TGFBRAP1 (Transforming growth factor-beta receptor-associated protein 1) in Homo sapiens (entries 1 to 156 of 312)

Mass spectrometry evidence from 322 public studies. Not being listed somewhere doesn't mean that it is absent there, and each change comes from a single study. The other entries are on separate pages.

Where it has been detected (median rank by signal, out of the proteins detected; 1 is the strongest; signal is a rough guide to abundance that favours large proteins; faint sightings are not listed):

  Merkel cell carcinoma xenograft tumor (Homo sapiens with Mus musculus) — #870 of 11000 (1 study)
  subcutaneous adipose tissue — #1000 of 3900 (1 study)
  prefrontal cortex — #2000 of 8500 (1 study)
  vertebra bone marrow — #1800 of 5400 (1 study)
  pelvis bone marrow — #1800 of 5500 (1 study)
  synovial membrane — #2100 of 7000 (1 study)
  pleura — #1900 of 5500 (1 study)
  HFFF2 cells (Homo sapiens with Human betaherpesvirus 5) — #2200 of 6800 (1 study)
  kidney tubular epithelial cells — #2600 of 9200 (1 study)
  mesangial cells — #2300 of 6800 (1 study)
  iPSC-derived macrophages — #2700 of 9100 (1 study)
  bone marrow mesenchymal stem cells — #2100 of 5500 (2 studies, 1200 to 3100)
  HMC3 cells — #2600 of 8200 (1 study)
  KCNR cells — #2800 of 8700 (1 study)
  white matter — #2500 of 6900 (1 study)
  foreskin fibroblasts — #2600 of 7200 (1 study)
  HEK293T cells (Homo sapiens with Severe acute respiratory syndrome coronavirus 2) — #2200 of 5200 (1 study)
  HFFF2 cells — #2600 of 6700 (1 study)
  THP-1 macrophages (Homo sapiens with Vaccinia virus) — #2700 of 7200 (1 study)
  lung — #3200 of 9800 (2 studies, 3000 to 3500)
  HFFF-TERT fibroblasts (Homo sapiens with Human betaherpesvirus 5) — #2800 of 7000 (2 studies, 2700 to 2800)
  osteoblasts — #2800 of 7100 (1 study)
  urothelial cells — #2900 of 7500 (1 study)
  medulloblastoma tumor — #3000 of 8300 (1 study)
  giant cell tumor of bone cells — #2800 of 7000 (1 study)
  MelJuso cells — #2000 of 3400 (1 study)
  iPSC-derived dopaminergic neurons — #3200 of 8800 (1 study)
  NALM-6 cells — #3100 of 8100 (1 study)
  KBM-7 cells — #3000 of 7500 (1 study)
  nasal mucosa — #2200 of 4000 (1 study)
  OCI-Ly1 cells — #3100 of 7900 (1 study)
  osteosarcoma cells — #3000 of 7100 (1 study)
  ARPE-19 cells — #3200 of 8300 (1 study)
  renal proximal tubular epithelial cells — #3100 of 7500 (1 study)
  temporal cortex — #2500 of 4800 (2 studies, 2400 to 2600)
  renal proximal tubular epithelial cells (Homo sapiens with BK polyomavirus) — #3200 of 7500 (1 study)
  umbilical vein endothelial cells — #2800 of 5900 (3 studies, 1400 to 3900)
  urothelial cells (Homo sapiens with BK polyomavirus) — #3200 of 7500 (1 study)
  retinal pigment epithelium — #3100 of 7100 (1 study)
  HFFF-TERT fibroblasts (Homo sapiens with human cytomegalovirus) — #3200 of 7300 (1 study)
  induced neurons — #3300 of 7600 (3 studies, 1800 to 4400)
  Mast97 cells — #3500 of 8700 (1 study)
  CD34+ hematopoietic stem/progenitor cells — #3200 of 7000 (1 study)
  fibroblasts (Homo sapiens with human cytomegalovirus) — #3100 of 6600 (1 study)
  MAST109 cells — #3600 of 8700 (1 study)
  SNU-C5 cells (Homo sapiens with Escherichia coli) — #3700 of 9100 (1 study)
  differentiated neural progenitor cells — #3000 of 5900 (1 study)
  blood neutrophils — #2500 of 4300 (4 studies, 580 to 3100)
  skull bone marrow — #2500 of 4300 (1 study)
  THP-1 macrophages — #3100 of 6300 (2 studies, 2700 to 3400)
  NB1 cells — #3500 of 8300 (2 studies, 3200 to 3900)
  iPSC-derived neurons — #3500 of 8100 (3 studies, 3100 to 4900)
  SNU-C5 cells — #3500 of 8000 (1 study)
  Kasumi-1 cells — #2500 of 4200 (1 study)
  brain — #2900 of 5500 (2 studies, 2800 to 3000)
  BT-474 cells — #3500 of 8000 (2 studies, 2400 to 4600)
  cultured adipocytes — #3100 of 6000 (1 study)
  iPSC-derived neural cells — #3600 of 8300 (1 study)
  endothelial colony forming cells — #3600 of 8300 (1 study)
  iPSC-derived microglia — #3300 of 6700 (2 studies, 2900 to 3600)
  pancreatic islets — #3100 of 5800 (2 studies, 2800 to 3300)
  iPSC-derived retinal pigment epithelium — #3500 of 7600 (1 study)
  SaOS-2 cells — #3000 of 5400 (2 studies, 2300 to 3600)
  iPSC-derived astrocytes (Homo sapiens with JC polyomavirus) — #3600 of 7600 (1 study)
  fibroblasts — #3400 of 7000 (2 studies, 3200 to 3600)
  coronary artery endothelial cells — #2800 of 4800 (1 study)
  1321N1 cells — #4300 of 11000 (1 study)
  MDA-MB-468 cells — #4300 of 11000 (1 study)
  fibroblasts (Homo sapiens with Human betaherpesvirus 5) — #3400 of 6900 (1 study)
  neutrophils — #2900 of 5000 (1 study)
  pancreatic tumor — #3800 of 8200 (2 studies, 3500 to 4100)
  2-cell embryo — #3300 of 6100 (1 study)
  SK-MEL-28 cells — #4400 of 11000 (1 study)
  entorhinal cortex — #2900 of 4800 (1 study)
  dermal microvascular endothelial cells — #3400 of 6700 (2 studies, 2300 to 4600)
  mobilized peripheral blood CD34+ cells — #3800 of 8300 (1 study)
  medulloblastoma — #3700 of 7700 (2 studies, 3000 to 4400)
  skeletal muscle — #3000 of 5100 (1 study)
  PSN1 cells — #4000 of 8900 (1 study)
  CD4+CCR6+ T cells — #3000 of 5000 (1 study)
  cerebral cortex — #3300 of 6100 (2 studies, 2900 to 3700)
  LP-1 cells — #3800 of 8100 (1 study)
  D283 Med cells — #4100 of 9600 (1 study)
  cardiac endothelial cells — #3900 of 8400 (1 study)
  neurons — #3200 of 5800 (1 study)
  liver sinusoidal endothelial cells — #3500 of 6800 (1 study)
  glioma stem cells — #3900 of 8500 (2 studies, 3000 to 4900)
  fibroblasts (Homo sapiens with Murine respirovirus) — #3600 of 7300 (1 study)
  PC-3 cells — #3700 of 7500 (3 studies, 860 to 4700)
  cerebral organoids — #3600 of 7200 (4 studies, 1700 to 5000)
  T-ALL cells — #3700 of 7500 (1 study)
  HCCLM3 cells — #3300 of 5800 (1 study)
  ovarian clear cell carcinoma cells — #3400 of 6100 (1 study)
  K562 cells — #3600 of 7000 (11 studies, middle half 3400 to 4400)
  MRC-5 cells — #3300 of 5900 (1 study)
  peripheral blood mononuclear cells — #3300 of 5900 (3 studies, 2000 to 3600)
  AML cells — #3100 of 5200 (2 studies, 3100 to 3200)
  HT-1080 cells — #4000 of 8500 (2 studies, 3500 to 4600)
  cortical organoids — #3200 of 5500 (2 studies, 3200 to 3300)
  telencephalic organoids — #3400 of 5900 (1 study)
  left atrium — #3200 of 5300 (1 study)
  dental pulp stem cells — #2900 of 4400 (1 study)
  BT-549 cells — #3800 of 7200 (2 studies, 3600 to 4000)
  monocyte-derived macrophages — #3400 of 5800 (3 studies, 430 to 3800)
  A549 cells — #3800 of 7200 (3 studies, 3300 to 5500)
  brain microvascular endothelial cells — #3200 of 5300 (1 study)
  MRC-5 cells (Homo sapiens with Simian adenovirus Y25 with Severe acute respiratory syndrome coronavirus 2) — #3400 of 5900 (1 study)
  BT-20 cells — #4000 of 8100 (1 study)
  TIG-3 cells — #3700 of 6700 (1 study)
  pericytes — #3600 of 6500 (1 study)
  glioblastoma cells — #4200 of 8700 (2 studies, 4000 to 4400)
  lung microvascular endothelial cells — #3000 of 4600 (1 study)
  pancreatic neuroendocrine neoplasm — #3800 of 7000 (1 study)
  kidney tubulointerstitium — #3700 of 6800 (1 study)
  mesenchymal stem cells — #3800 of 6900 (2 studies, 2900 to 4600)
  brain organoids (Homo sapiens with Oropouche virus) — #3300 of 5200 (1 study)
  MEG-01 cells — #3900 of 7300 (2 studies, 3800 to 4000)
  dermal fibroblasts — #3800 of 7100 (2 studies, 3600 to 4000)
  perirhinal cortex — #3200 of 4900 (1 study)
  patient-derived tumoroids — #3700 of 6600 (1 study)
  double-positive cells — #3500 of 5800 (1 study)
  endothelial cells — #3000 of 4300 (1 study)
  ME-1 cells — #3500 of 5800 (1 study)
  AML blasts — #3500 of 5800 (2 studies, 3400 to 3600)
  RKO cells — #3900 of 7100 (2 studies, 3600 to 4200)
  SH-SY5Y cells — #4300 of 8600 (8 studies, middle half 3400 to 4800)
  LS1034 cells — #4100 of 7900 (1 study)
  OPM-2 cells — #4200 of 8100 (1 study)
  DLD-1 cells — #4400 of 8900 (3 studies, 4300 to 5300)
  SK-N-BE(2) cells — #4000 of 7600 (1 study)
  CA1 region of hippocampus — #3400 of 5300 (1 study)
  MDA-MB-231 cells — #3800 of 6800 (10 studies, middle half 3000 to 4600)
  HUVEC — #4400 of 8900 (2 studies, 4200 to 4500)
  breast tumor — #3800 of 6700 (1 study)
  kidney endothelial cells — #4300 of 8500 (1 study)
  hippocampus — #3400 of 5300 (1 study)
  Ramos cells — #3800 of 6700 (2 studies, 3400 to 4300)
  bone marrow mesenchymal stromal cells — #3600 of 5800 (1 study)
  iPSC-derived astrocytes — #3900 of 6800 (4 studies, 1300 to 4600)
  melanoma — #4000 of 7400 (2 studies, 3700 to 4400)
  WM239A cells — #4000 of 7200 (1 study)
  iPSC-derived cortical neurons — #3200 of 4600 (1 study)
  lung endothelial cells — #4400 of 8500 (1 study)
  lentoid bodies — #4400 of 8700 (1 study)
  LM2 cells — #4100 of 7400 (1 study)
  blood outgrowth endothelial cells — #4300 of 8300 (1 study)
  MV4-11 cells — #4100 of 7400 (3 studies, 3200 to 4400)
  skin organoid epidermis — #4000 of 7100 (1 study)
  kidney — #3900 of 6400 (1 study)
  H460 cells — #3900 of 6500 (1 study)
  HFFF-TERT fibroblasts — #4000 of 6900 (2 studies, 3900 to 4100)
  MCF7 and T47D cells — #4200 of 7400 (1 study)
  peripheral blood leukemia cells — #3600 of 5600 (2 studies, 3400 to 3800)
  Jurkat cells — #4200 of 7500 (8 studies, middle half 3700 to 4500)
  T47D cells — #4000 of 6900 (1 study)
  SW480 cells — #4300 of 7900 (5 studies, 3100 to 4900)